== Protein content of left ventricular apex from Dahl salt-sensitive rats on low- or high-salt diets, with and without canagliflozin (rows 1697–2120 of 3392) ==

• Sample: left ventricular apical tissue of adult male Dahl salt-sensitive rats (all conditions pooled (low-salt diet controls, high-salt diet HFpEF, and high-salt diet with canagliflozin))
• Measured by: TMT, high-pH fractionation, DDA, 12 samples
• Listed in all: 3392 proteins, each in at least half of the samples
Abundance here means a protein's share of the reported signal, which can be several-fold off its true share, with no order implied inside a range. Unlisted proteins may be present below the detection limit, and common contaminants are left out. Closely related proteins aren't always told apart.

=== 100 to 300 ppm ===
Abcd1 (ATP-binding cassette sub-family D member 1) [D3ZHR2]; Acox3 (Peroxisomal acyl-coenzyme A oxidase 3) [Q63448]; Akt2 (RAC-beta serine/threonine-protein kinase) [P47197]; Ap2m1 (AP-2 complex subunit mu) [P84092]; Apoa2 (Apolipoprotein A-II) [P04638]; Appl1 (Adaptor protein, phosphotyrosine-interacting with PH domain and leucine zipper 1) [D3ZWA8]; Arhgdib (Rho GDP dissociation inhibitor beta) [Q5M860]; Arpc4 (Actin-related protein 2/3 complex subunit 4) [B2RZ72]; Atox1 (Copper transport protein ATOX1) [Q9WUC4]; Bag2 (Bag2 protein) [B0BN74]; Cacnb2 (Voltage-dependent L-type calcium channel subunit beta-2) [Q8VGC3]; Cacybp (Calcyclin-binding protein) [Q6AYK6]; Ccdc93 (Coiled-coil domain-containing protein 93) [Q5BJT7].
Ccz1b (CCZ1 homolog B, vacuolar protein-trafficking and biogenesis-associated) [A0A140UHX9]; Cd163 (CD163 molecule) [A0A0G2JVY2]; Cd47 (Leukocyte surface antigen CD47) [P97829]; CEFIP (Cardiac-enriched FHL2-interacting protein) [M0RD54]; Clec2d11 (C-type lectin domain family 2 member D11) [Q0H8B9]; Cmpk1 (UMP-CMP kinase) [Q4KM73]; Col1a1 (Collagen alpha-1(I) chain) [P02454]; Crip1 (Cysteine-rich protein 1) [P63255]; Ddx19a (DEAD (Asp-Glu-Ala-Asp) box polypeptide 19a) [Q68FX3]; Diablo (Diablo homolog (Drosophila)) [Q5RK17]; Dynll2 (Dynein light chain 2, cytoplasmic) [Q78P75]; Edf1 (Endothelial differentiation-related factor 1) [P69736]; Emc2 (ER membrane protein complex subunit 2) [B0BNG0].
Epb41l1 (Band 4.1-like protein 1) [Q9WTP0]; Ergic1 (Endoplasmic reticulum-golgi intermediate compartment 1) [F1LU48]; Esam (Endothelial cell-selective adhesion molecule) [Q6AYD4]; Fastkd2 (FAST kinase domain-containing protein 2, mitochondrial) [Q5M7V7]; Fitm2 (Fat storage-inducing transmembrane protein 2) [D3ZWT2]; Foxred1 (FAD-dependent oxidoreductase domain containing 1) [D3ZEH2]; Fus (FUS RNA-binding protein) [Q5PQK2]; Gmfb (Glia maturation factor beta) [Q63228]; Gstm5 (Glutathione S-transferase Mu 5) [Q9Z1B2]; H2aj (Histone H2A type 4) [Q00728]; Hagh (Hydroxyacylglutathione hydrolase, mitochondrial) [O35952]; Herc4 (Probable E3 ubiquitin-protein ligase HERC4) [Q5PQN1]; Hmgb2 (High mobility group protein B2) [P52925].
Hsph1 (Heat shock protein 105 kDa) [Q66HA8]; Impa2 (Inositol monophosphatase 2) [Q8CIN7]; importin (Importin subunit alpha) [Q9Z0N9]; Inpp1 (Inositol polyphosphate-1-phosphatase) [Q5RJK6]; Klkb1 (Plasma kallikrein) [P14272]; Lactb (Lactamase, beta) [D3ZFJ6]; LOC103690164 (5-phosphohydroxy-L-lysine phospho-lyase) [A0A0G2KB65]; LOC681410 (Heterogeneous nuclear ribonucleoprotein A0) [F1M3H8]; Mapk9 (Mitogen-activated protein kinase 9) [P49186]; Mettl7a (Methyltransferase like 7A, isoform CRA_b) [Q3KRE2]; Mff (Mitochondrial fission factor) [Q4KM98]; Mrpl2 (Large ribosomal subunit protein uL2m) [Q498T4]; Mrpl21 (Mitochondrial ribosomal protein L21) [D3ZMR9].
Mrpl44 (Mitochondrial ribosomal protein L44) [Q4G067]; Mrpl48 (Mitochondrial ribosomal protein L48) [D3ZDX7]; Mrpl53 (Mitochondrial ribosomal protein L53) [B2RYW4]; Mrpl58 (Mitochondrial ribosomal protein L58) [D3ZDP2]; Mrpl9 (Large ribosomal subunit protein bL9m) [Q641X9]; Mrps5 (Mitochondrial ribosomal protein S5) [D3ZYT2]; Mt-nd2 (NADH-ubiquinone oxidoreductase chain 2) [P11662]; Myh7b (Myosin heavy chain 7B) [B6RK61]; Nek7 (Serine/threonine-protein kinase Nek7) [D3ZBE5]; Nrp1 (Neuropilin-1) [Q9QWJ9]; Nudcd3 (Nudcd3 protein) [Q32PY7]; Paip1 (Poly(A)-binding protein-interacting protein 1) [D3ZZF8]; Pdcd5 (Programmed cell death 5) [D4ADF5].
Pdlim7 (PDZ and LIM domain protein 7) [Q9Z1Z9]; Pgrmc2 (Membrane-associated progesterone receptor component 2) [Q5XIU9]; Pls3 (Plastin-3) [Q63598]; Podxl (Podocalyxin) [Q9WTQ2]; Ppp2r5c (Serine/threonine-protein phosphatase 2A 56 kDa regulatory subunit) [D4A1A5]; Psmd7 (Proteasome (Prosome, macropain) 26S subunit, non-ATPase, 7 (Predicted)) [D4AEH3]; Ptbp1 (Polypyrimidine tract-binding protein 1) [Q00438]; Ptpa (Serine/threonine-protein phosphatase 2A activator) [B2RYQ2]; Rab4a (Ras-related protein Rab-4A) [P05714]; Rdh14 (Retinol dehydrogenase 14) [D3ZUY0]; Rnf123 (E3 ubiquitin-protein ligase RNF123) [D3ZXK7]; Romo1 (RCG37250, isoform CRA_a) [D4A742]; Rpl35 (Large ribosomal subunit protein uL29) [P17078].
Rpl8 (Large ribosomal subunit protein uL2) [P62919]; Rps20 (Small ribosomal subunit protein uS10) [P60868]; Rps5 (Small ribosomal subunit protein uS7) [P24050]; Rps6ka3 (Ribosomal protein S6 kinase) [D3Z8E0]; Rtca (RNA 3-terminal phosphate cyclase) [Q68FS8]; Sec16a (Protein transport protein sec16) [D3ZN76]; Sh3glb2 (Endophilin-B2) [Q5PPJ9]; Sirt2 (NAD-dependent protein deacetylase sirtuin-2) [Q5RJQ4]; Sirt5 (NAD-dependent protein deacylase sirtuin-5, mitochondrial) [Q68FX9]; Slc25a15 (Mitochondrial ornithine transporter 1) [A0A0G2K309]; Smap2 (Small ArfGAP2) [B1WBX6]; Snrpb/Snrpn (Small nuclear ribonucleoprotein-associated protein B) [P17136]; Snrpd2 (Small nuclear ribonucleoprotein Sm D2) [B5DES0].
Snx3 (Sorting nexin-3) [Q5U211]; Snx9 (Sorting nexin) [B0BNM3]; Stk24 (Serine/threonine-protein kinase 24) [B0LT89]; Tacc2 (Transforming, acidic coiled-coil-containing protein 2) [D3ZXK3]; Taco1 (Translational activator of cytochrome c oxidase 1) [B2RYT9]; Tiprl (TIP41-like protein) [A2VCX1]; Tmsb4x (Thymosin beta-4) [P62329]; Tmx3 (Thioredoxin-related transmembrane protein 3) [M0R402]; Triap1 (TP53 regulated inhibitor of apoptosis 1) [D3ZY71]; Trim54 (Tripartite motif-containing protein 54) [Q5XIH6]; Trip10 (Cdc42-interacting protein 4) [P97531]; Tsc22d4 (TSC22 domain family protein 4) [Q3B8N7]; Txndc12 (Thioredoxin domain-containing protein 12) [Q498E0].
Upp1 (Uridine phosphorylase) [Q499V1]; Uqcrq (Cytochrome b-c1 complex subunit 8) [Q7TQ16]; Vps13c (Vacuolar protein sorting 13 homolog C) [D4A4K4]; Wars2 (Tryptophanyl tRNA synthetase 2 (mitochondrial)) [F1M8H2]; Wfs1 (Wolframin) [Q9JLT5]; Ykt6 (Synaptobrevin homolog YKT6) [Q5EGY4].

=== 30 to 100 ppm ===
Aamdc (Adipogenesis-associated, Mth938 domain-containing) [D3ZZQ4]; Abcf3 (ATP-binding cassette sub-family F member 3) [Q66H39]; Acadsb (Short/branched chain specific acyl-CoA dehydrogenase, mitochondrial) [P70584]; Acin1 (Apoptotic chromatin condensation inducer 1) [E9PST5]; Acp1 (Low molecular weight phosphotyrosine protein phosphatase) [P41498]; Acss2 (Acyl-CoA synthetase short-chain family member 2) [G3V9U0]; Adcy6 (Adenylate cyclase type 6) [Q03343]; Adprh (ADP-ribosylhydrolase ARH1) [Q02589]; Akap6 (A-kinase anchor protein 6) [Q9WVC7]; Aldh3a1 (Aldehyde dehydrogenase, dimeric NADP-preferring) [P11883]; Amacr (Alpha-methylacyl-CoA racemase) [P70473]; Ampd3 (AMP deaminase 3) [O09178].
Ankmy2 (Ankyrin repeat and MYND domain containing 2 (Predicted)) [D3ZC34]; Apex1 (DNA repair nuclease/redox regulator APEX1) [P43138]; Apoc3 (Apolipoprotein C-III) [P06759]; Arf4 (ADP-ribosylation factor 4) [P61751]; Arfgap2 (ADP-ribosylation factor GTPase-activating protein 2) [Q3MID3]; Arih1 (RBR-type E3 ubiquitin transferase) [D3ZXL1]; Arih2 (RBR-type E3 ubiquitin transferase) [D3ZJB8]; Arl8b (ADP-ribosylation factor-like protein 8B) [Q66HA6]; Armc10 (Armadillo repeat-containing protein 10) [B1WBW4]; Asmtl (Acetylserotonin O-methyltransferase-like) [D4AA35]; Atp5if1 (ATPase inhibitor, mitochondrial) [Q03344]; Atp6v1e1 (V-type proton ATPase subunit E 1) [Q6PCU2].
Atpaf2 (ATP synthase mitochondrial F1 complex assembly factor 2) [D3ZTW7]; Atxn2 (Ataxin 2) [F1M049]; B0BNC9 (Quinone oxidoreductase-like protein 2); B1WC88 (UPF0729 protein C18orf32 homolog); Babam1 (BRISC and BRCA1-A complex member 1) [Q5XIJ6]; Bag1 (BAG family molecular chaperone regulator 1) [B0K019]; Banf1 (Barrier-to-autointegration factor) [Q9R1T1]; Bche (Carboxylic ester hydrolase) [Q9JKC1]; Bdh2 (Dehydrogenase/reductase SDR family member 6) [D4A1J4]; Birc6 (Baculoviral IAP repeat-containing 6) [F1LY70]; Blvra (Biliverdin reductase A) [P46844]; Bola2 (BolA family member 2) [D4A9P7].
Bola3 (BolA family member 3) [D3ZT98]; Brox (BRO1 domain-containing protein BROX) [Q4V8K5]; Btf3 (Transcription factor BTF3) [Q5U3Y8]; C8g (Complement C8 gamma chain) [D3ZPI8]; Cacna1c (Voltage-dependent L-type calcium channel subunit alpha-1C) [P22002]; Carhsp1 (Calcium-regulated heat stable protein 1) [Q9WU49]; Cbr4 (3-oxoacyl-[acyl-carrier-protein] reductase) [Q7TS56]; Cebpzos (CEBPZ opposite strand) [D3ZL39]; Cep192 (Centrosomal protein 192) [Q7TP06]; Cfhr1 (Complement component factor h-like 1) [Q5I0M3]; Chchd6 (MICOS complex subunit Mic25) [D4A7N1]; Chmp2a (Charged multivesicular body protein 2A) [B2RZB5].
Chmp4b (Uncharacterized protein) [M0RCH6]; Ciao3 (Cytosolic iron-sulfur assembly component 3) [Q5BK18]; Cisd2 (CDGSH iron sulfur domain 2) [D4AAE9]; Cisd3 (CDGSH iron sulfur domain 3) [A0A0G2JW34]; Clic1 (Chloride intracellular channel protein 1) [Q6MG61]; Clptm1 (CLPTM1 regulator of GABA type A receptor forward-trafficking) [B2RYF6]; Cmpk2 (Cytidine/uridine monophosphate kinase 2) [D3ZC63]; Cnp (2',3'-cyclic-nucleotide 3'-phosphodiesterase) [P13233]; Cobll1 (Cordon-bleu WH2 repeat protein-like 1) [F1M124]; Comtd1 (Catechol-O-methyltransferase domain containing 1 (Predicted), isoform CRA_a) [D3ZM21]; Copg1 (Coatomer subunit gamma-1) [Q4AEF8]; Cops8 (COP9 signalosome complex subunit 8) [Q6P4Z9].
Coro1b (Coronin-1B) [O89046]; Cpped1 (Serine/threonine-protein phosphatase CPPED1) [Q66H71]; Crkl (Crk-like protein) [Q5U2U2]; Csnk1a1 (Casein kinase I isoform alpha) [P97633]; Csnk2b (Casein kinase II subunit beta) [P67874]; Cstb (Cystatin-B) [P01041]; Ctsl (Procathepsin L) [P07154]; Cyb5r1 (NADH-cytochrome b5 reductase 1) [Q5EB81]; Cyfip1 (Cytoplasmic FMR1-interacting protein) [A0A0G2K472]; Cyp4b1 (Cytochrome P450 4B1) [P15129]; Dctn5 (Dynactin subunit 5) [G3V8C0]; Ddc (Aromatic-L-amino-acid decarboxylase) [P14173].
Ddx17 (DEAD (Asp-Glu-Ala-Asp) box polypeptide 17, isoform CRA_a) [E9PT29]; Dnajb12 (DnaJ (Hsp40) homolog, subfamily B, member 12) [Q5FVC4]; Dpp7 (Dipeptidyl peptidase 2) [Q9EPB1]; Drg1 (Developmentally-regulated GTP-binding protein 1) [Q5I0F0]; Dusp23 (Dual-specificity phosphatase 23) [D3ZRL3]; Dut (Deoxyuridine 5'-triphosphate nucleotidohydrolase) [P70583]; Dync1i2 (Cytoplasmic dynein 1 intermediate chain 2) [Q62871]; Efemp1 (EGF-containing fibulin-like extracellular matrix protein 1) [O35568]; Efhd2 (EF-hand domain-containing protein D2) [Q4FZY0]; Eif3d (Eukaryotic translation initiation factor 3 subunit D) [Q6AYK8]; Eif3g (Eukaryotic translation initiation factor 3 subunit G) [Q5RK09]; Eif4e (Eukaryotic translation initiation factor 4E) [P63074].
Eif4h (Eukaryotic translation initiation factor 4H) [Q5XI72]; Eif5b (Eukaryotic translation initiation factor 5B) [B2GUV7]; Emc10 (ER membrane protein complex subunit 10) [Q6AYH6]; Emc7 (ER membrane protein complex subunit 7) [D3ZQL1]; Eng (Endoglin) [Q6Q3E8]; Eno2 (Gamma-enolase) [P07323]; Epdr1 (Mammalian ependymin-related protein 1) [Q5XII0]; Erh (Enhancer of rudimentary homolog) [B2RYQ5]; Exoc2 (Exocyst complex component 2) [O54921]; Fam210b (Family with sequence similarity 210, member B) [B2RYM8]; Fbxo40 (F-box protein 40) [F1LXQ1]; Fdx1 (Adrenodoxin, mitochondrial) [P24483].
Filip1 (Filamin-A-interacting protein 1) [Q8K4T4]; Fmnl3 (Formin-like 3) [A0A0G2JXC2]; Fmo3 (Flavin-containing monooxygenase 3) [Q9EQ76]; Fundc1 (FUN14 domain-containing protein 1) [Q5BJS4]; Fyn (Tyrosine-protein kinase Fyn) [Q62844]; Gadd45gip1 (Large ribosomal subunit protein mL64) [Q5XJW2]; Galk1 (Galactokinase 1) [Q5RKH2]; Galnt2 (Polypeptide N-acetylgalactosaminyltransferase) [D3ZFD2]; Gatb (Glutamyl-tRNA(Gln) amidotransferase subunit B, mitochondrial) [M0R4L6]; Gbp2 (Guanylate-binding protein 2) [Q63663]; Gfm2 (Ribosome-releasing factor 2, mitochondrial) [Q5BJP6]; Ggct (Gamma-glutamyl cyclotransferase) [D3ZPV8].
Glrx5 (Glutaredoxin 5) [D4ADD7]; Glul (Glutamine synthetase) [P09606]; Gna11 (Guanine nucleotide-binding protein subunit alpha-11) [Q9JID2]; Gng12 (Guanine nucleotide-binding protein subunit gamma) [G3V6P8]; Golga3 (Uncharacterized protein) [D3ZLD5]; Gpam (Glycerol-3-phosphate acyltransferase 1, mitochondrial) [P97564]; Gpc4 (Glypican 4) [Q642B0]; Grhpr (Glyoxylate and hydroxypyruvate reductase) [B0BN46]; Gss (Glutathione synthetase) [P46413]; Gstm4 (Glutathione S-transferase Mu 4) [Q5BK56]; Hdhd2 (Haloacid dehalogenase-like hydrolase domain-containing protein 2) [Q6AYR6]; Hgs (Hepatocyte growth factor-regulated tyrosine kinase substrate) [Q9JJ50].
Hnrnph2 (Heterogeneous nuclear ribonucleoprotein H2) [Q6AY09]; Hnrnpul1 (Heterogeneous nuclear ribonucleoprotein U-like 1) [D4A962]; Hras (GTPase HRas) [P20171]; Hsd17b8 ((3R)-3-hydroxyacyl-CoA dehydrogenase) [Q6MGB5]; ICAD-S (Caspase-activated deoxyribonuclease inhibitor short form) [Q9JLT3]; Igtp (Igtp protein) [B2GV84]; Irgm (Immunity-related GTPase family M protein) [Q6AYC2]; Kif1c (Kinesin-like protein KIF1C) [O35787]; Klhl31 (Kelch-like family member 31) [D3ZLT6]; Kpna4 (Importin subunit alpha) [Q56R17]; Lamtor2 (Late endosomal/lysosomal adaptor, MAPK and MTOR activator 2) [A0A1B0GWT7]; Lancl2 (LanC lantibiotic synthetase component C-like 2 (Bacterial)) [Q68FQ9].
Lbr (Delta(14)-sterol reductase LBR) [O08984]; Lgals3 (Galectin-3) [P08699]; Lgmn (Legumain) [Q9R0J8]; Lin7c (Protein lin-7 homolog C) [Q792I0]; Lipe (Hormone-sensitive lipase) [P15304]; LOC687508 (Cytochrome c oxidase subunit 7A1) [M0R5K3]; LOC690000 (Similar to CG3740-PA) [D3ZWS2]; Marcks (Myristoylated alanine-rich C-kinase substrate) [P30009]; Marcksl1 (MARCKS-related protein) [Q9EPH2]; Mat2b (Methionine adenosyltransferase 2 subunit beta) [Q5U2R0]; Mcat (Malonyl-CoA-acyl carrier protein transacylase) [D3ZPF2]; Mcee (Methylmalonyl CoA epimerase) [D4A197].
Mcts1 (Malignant T-cell-amplified sequence 1) [Q4G009]; Me2 (Malic enzyme) [D3ZJH9]; Mesd (LRP chaperone MESD) [Q5U2R7]; Mia2 (MIA SH3 domain ER export factor 2) [A0A0G2JXM0]; Mmaa (Metabolism of cobalamin-associated A) [D3ZNY3]; Mms19 (MMS19 homolog, cytosolic iron-sulfur assembly component) [M0R6T4]; Mob4 (MOB-like protein phocein) [Q9QYW3]; Mpc1 (Mitochondrial pyruvate carrier 1) [P63031]; Mpp6 (Membrane palmitoylated protein 6) [A0A0G2K4N7]; Mpp7 (MAGUK p55 subfamily member 7) [Q5U2Y3]; Mrm3 (Mitochondrial rRNA methyltransferase 3) [D3ZQG0]; Mrpl13 (Mitochondrial ribosomal protein L13) [Q5XFW4].
Mrpl3 (Large ribosomal subunit protein uL3m) [P18665]; Mrpl32 (Mitochondrial ribosomal protein L32) [D4AEG6]; Mrpl33 (Mitochondrial ribosomal protein L33) [A0A0G2K791]; Mrpl38 (Large ribosomal subunit protein mL38) [Q5PQN9]; Mrpl50 (Mitochondrial ribosomal protein L50) [D3ZYL4]; Mrpl57 (Mitochondrial ribosomal protein 63) [B2RZD0]; Mrps15 (Small ribosomal subunit protein uS15m) [Q5XI37]; Mrps26 (Small ribosomal subunit protein mS26) [Q9EPJ3]; Mrps27 (Mitochondrial ribosomal protein S27) [D4A3E8]; Mrps28 (Mitochondrial ribosomal protein S28) [A0A0G2K8L9]; Mrps33 (Mitochondrial ribosomal protein S33) [Q0ZFS4]; Msi2 (Musashi RNA-binding protein 2) [F1LWE6].
Msrb3 (Peptide-methionine (R)-S-oxide reductase) [D4A650]; Mthfd1l (Methylenetetrahydrofolate dehydrogenase (NADP+-dependent) 1-like) [B2GUZ3]; Mtmr2 (Myotubularin related protein 2 (Predicted), isoform CRA_b) [D3ZA31]; Myadm (Myeloid-associated differentiation marker) [Q6VBQ5]; Mycbp (Myc-binding protein) [D4A7F2]; Myo1b (Unconventional myosin-Ib) [Q05096]; Naa35 (N-alpha-acetyltransferase 35, NatC auxiliary subunit) [Q6DKG0]; Nae1 (NEDD8-activating enzyme E1 regulatory subunit) [Q9Z1A5]; Naprt (Nicotinate phosphoribosyltransferase) [Q6XQN1]; Nde1/Ndel1 (Nuclear distribution protein nudE homolog 1) [Q9ES39]; Ndufaf3 (NADH dehydrogenase [ubiquinone] 1 alpha subcomplex assembly factor 3) [O08776]; Ndufaf6 (NADH dehydrogenase (ubiquinone) complex I, assembly factor 6) [D3ZN43].
Nefl (Neurofilament light polypeptide) [P19527]; Niban1 (Protein Niban 1) [Q9ESN0]; Nme1 (Nucleoside diphosphate kinase A) [Q05982]; Nol3 (Nucleolar protein 3) [Q62881]; Nub1 (Negative regulator of ubiquitin-like proteins 1) [F7ES73]; Nucb1 (Nucleobindin-1) [Q63083]; Nudcd2 (NudC domain-containing protein 2) [Q5M823]; Nutf2 (Nuclear transport factor 2) [P61972]; Nxf1 (Nuclear RNA export factor 1) [O88984]; Oga (Protein O-GlcNAcase) [Q8VIJ5]; Orm1 (Alpha-1-acid glycoprotein) [P02764]; Osbpl1a (Oxysterol-binding protein-related protein 1) [Q8K4M9].
Oxa1l (OXA1L, mitochondrial inner membrane protein) [D3ZRH1]; P97851 (Titin protein homolog); Parp3 [Q5U2U3]; Pcyt1a (Choline-phosphate cytidylyltransferase A) [P19836]; Pdxp (Chronophin) [Q8VD52]; Pecam1 (Platelet endothelial cell adhesion molecule) [Q3SWT0]; Pelo (Protein pelota homolog) [Q5XIP1]; Penk (Proenkephalin-A) [P04094]; Pex19 (Peroxisomal biogenesis factor 19) [Q9QYU1]; Pfdn1 (Prefoldin 1 (Predicted)) [D3ZX38]; Pfkfb2 (6-phosphofructo-2-kinase/fructose-2,6-bisphosphatase 2) [Q9JJH5]; Phospho1 (Phosphatase, orphan 1 (Predicted)) [G3V6P4].
Pithd1 (PITH domain-containing 1) [D4ABS5]; Pitpnb (Phosphatidylinositol transfer protein beta isoform) [P53812]; Pkp4 (Plakophilin 4) [F1M2K6]; Plcg1 (1-phosphatidylinositol 4,5-bisphosphate phosphodiesterase gamma-1) [P10686]; Plin2 (Perilipin) [Q5U2U5]; Plin5 (Perilipin-5) [M0R7Z9]; Pm20d2 (Peptidase M20 domain-containing protein 2) [D4AAB5]; Pnpo (Pyridoxine-5'-phosphate oxidase) [O88794]; Prdx4 (Peroxiredoxin-4) [Q9Z0V5]; Prkacb (cAMP-dependent protein kinase catalytic subunit beta) [P68182]; Prmt5 (Protein arginine N-methyltransferase 5) [D4A0E8]; Psmb10 (Proteasome subunit beta type-10) [Q4KM35].
Psmd8 (Psmd8 protein) [F1LMQ3]; Psmg2 (Proteasome assembly chaperone 2) [D3ZAQ4]; Pter (N-acetyltaurine hydrolase) [Q63530]; Puf60 (Poly(U)-binding-splicing factor PUF60) [Q9WV25]; Q642A4 (UPF0598 protein C8orf82 homolog); Q7TP07 (Da1-12); Qrsl1 (Glutamyl-tRNA(Gln) amidotransferase subunit A, mitochondrial) [Q5FWT5]; Ralb (Ras-related protein Ral-B) [P36860]; Rap2b (Ras-related protein Rap-2b) [P61227]; Rbm39 (RNA-binding motif protein 39) [Q5BJP4]; Rbp1 (Retinol-binding protein 1) [P02696]; Rexo2 (Oligoribonuclease, mitochondrial) [Q5U1X1].
Rheb (GTP-binding protein Rheb) [Q62639]; Rhot2 (Mitochondrial Rho GTPase 2) [Q7TSA0]; Rilp (Rab interacting lysosomal protein (Predicted)) [D3ZGA5]; Ro60 (Ro60, Y RNA-binding protein) [D3ZRN5]; Rpl29 (Large ribosomal subunit protein eL29) [P25886]; Rpl36 (Large ribosomal subunit protein eL36) [P39032]; Rpl37 (Large ribosomal subunit protein eL37) [P61928]; Rpl38 (Large ribosomal subunit protein eL38) [P63174]; Rps10 (Small ribosomal subunit protein eS10) [P63326]; Rps21 (Small ribosomal subunit protein eS21) [P05765]; Rps25 (Small ribosomal subunit protein eS25) [P62853]; Rps28 (Small ribosomal subunit protein eS28) [P62859].
Rrad (GTP-binding protein RAD) [P55043]; Rtn3 (Reticulon-3) [Q6RJR6]; Rufy3 (Protein RUFY3) [Q5FVJ0]; Ruvbl1 (RuvB-like 1) [P60123]; Ruvbl2 (RuvB-like helicase) [Q4QQS4]; S100a6 (Protein S100-A6) [P05964]; Saa4 (Serum amyloid A protein) [Q5M878]; Safb (Scaffold attachment factor B1) [O88453]; Scn5a (Sodium channel protein type 5 subunit alpha) [P15389]; Scrn2 (Secernin-2) [Q6AYR8]; Scrn3 (Secernin 3) [A0A0G2K189]; Sdhaf3 (Succinate dehydrogenase assembly factor 3, mitochondrial) [Q6TUF2].
Sdr39u1 (Short chain dehydrogenase/reductase family 39U, member 1) [D3ZYY0]; Sf3a3 (Splicing factor 3a, subunit 3) [Q4KLI7]; Slc25a21 (Mitochondrial 2-oxodicarboxylate carrier) [Q99JD3]; Slc25a34 (Solute carrier family 25 member 34) [Q5XIF9]; Smc3 (Structural maintenance of chromosomes protein 3) [P97690]; Smim20 (Small integral membrane protein 20) [C0HLM6]; Smyd2 (N-lysine methyltransferase SMYD2) [Q7M6Z3]; Snap23 (Synaptosomal-associated protein 23) [O70377]; Snrpa (Small nuclear ribonucleoprotein polypeptide A) [Q5U214]; Snrpc (U1 small nuclear ribonucleoprotein C) [D3ZCL3]; Spcs2 (Signal peptidase complex subunit 2) [D3ZD11]; Srsf4 (Serine and arginine-rich-splicing factor 4) [G3V798].
Stam (Signal transducing adaptor molecule) [B5DF55]; Steap4 (Metalloreductase STEAP4) [Q4V8K1]; Stk38l (Non-specific serine/threonine protein kinase) [A4GW50]; Sts (Steryl-sulfatase) [P15589]; Stt3a (Serine/threonine-protein kinase Chk1) [B4F7C9]; Synj2bp (Synaptojanin-2-binding protein) [Q9WVJ4]; Tfg (TRK-fused gene protein) [Q4R1A4]; Tgfb1i1 (Transforming growth factor beta-1-induced transcript 1 protein) [Q99PD6]; Thnsl1 (Threonine synthase-like 1 (S. cerevisiae)) [Q5BK42]; Timm10 (Mitochondrial import inner membrane translocase subunit Tim10) [P62074]; Tmed2 (Transmembrane emp24 domain-containing protein 2) [Q63524]; Tmem126a (Transmembrane protein 126A) [Q5HZA9].
Tmem182 (Transmembrane protein 182) [D3ZZT3]; Tmem47 (Similar to transmembrane 4 superfamily member 10 (Predicted)) [D3ZBB3]; Tmod3 (RCG25684, isoform CRA_a) [Q6AXW2]; Tnpo3 (Transportin 3) [A0A0G2K8P2]; Tns2 (Tensin 2) [M0R671]; Tollip (Toll-interacting protein) [A2RUW1]; Tom1l2 (Target of myb1-like 2 membrane-trafficking protein) [A0A0G2K9L2]; Tomm22 (Mitochondrial import receptor subunit TOM22 homolog) [Q75Q41]; Tomm5 (RCG54790, isoform CRA_c) [A0A1B0GWY3]; Tor1aip1 (Torsin-1A-interacting protein 1) [Q5PQX1]; Tpd52l2 (Tumor protein D54) [Q6PCT3]; Tpp1 (Tripeptidyl-peptidase 1) [Q9EQV6].
Tppp (Tubulin polymerization-promoting protein) [D3ZQL7]; Trappc8 (Similar to TRS85 homolog (Predicted)) [F1M9W9]; Trappc9 (Trafficking protein particle complex 9) [D3ZJK6]; Tspan8 (Tetraspanin) [O55158]; Ttr (Transthyretin) [P02767]; Txnip (Thioredoxin-interacting protein) [Q5M7W1]; Uba3 (NEDD8-activating enzyme E1 catalytic subunit) [Q99MI7]; Ubac1 (Ubiquitin-associated domain-containing protein 1) [Q5XIR9]; Ube2h (Ubiquitin-conjugating enzyme E2H) [M0R4P9]; Ubl4a (Ubiquitin-like protein 4A) [B2GV38]; Ubxn4 (UBX domain-containing protein 4) [Q5HZY0]; Ufd1 (Ubiquitin recognition factor in ER-associated degradation protein 1) [Q9ES53].
Ufl1 (E3 UFM1-protein ligase 1) [B2GV24]; Vamp3/Vamp2 (Vesicle-associated membrane protein 3) [P63025]; Vasp (Vasodilator-stimulated phosphoprotein) [F7EWC1]; Vcan (Versican core protein) [Q9ERB4]; Vps29 (Vacuolar protein sorting-associated protein 29) [B2RZ78]; Vps33b (Vacuolar protein sorting-associated protein 33B) [Q63616]; Vps4a (Vacuolar protein sorting-associated protein 4A) [Q793F9]; Vti1b (Vesicle transport through interaction with t-SNAREs homolog 1B) [P58200]; Wars1 (Tryptophan--tRNA ligase, cytoplasmic) [Q6P7B0]; Wasf2 (Wiskott-Aldrich syndrome protein family member) [Q5FWU0]; Wbp2 (WW domain-binding protein 2) [Q8R478]; Xpo5 (Exportin 5) [D3ZQE8].
Yme1l1 (ATP-dependent zinc metalloprotease YME1L1) [Q925S8]; Zyx (Zyxin) [D4A7U1].